Mus musculus Krt33a (Keratin, type I cuticular Ha3-I) [Q8K0Y2]

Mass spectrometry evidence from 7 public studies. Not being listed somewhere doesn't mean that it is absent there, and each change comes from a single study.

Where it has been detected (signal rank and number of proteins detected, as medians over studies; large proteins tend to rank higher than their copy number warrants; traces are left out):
• skin	#150 of 2600 (4 studies, 12 to 860)
• forepaw	#480 of 3500 (1 study)
• saliva	#1300 of 2200 (1 study)

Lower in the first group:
• imiquimod with vehicle gel vs vehicle gel only [back skin of adult mice]: 86-fold (n=6)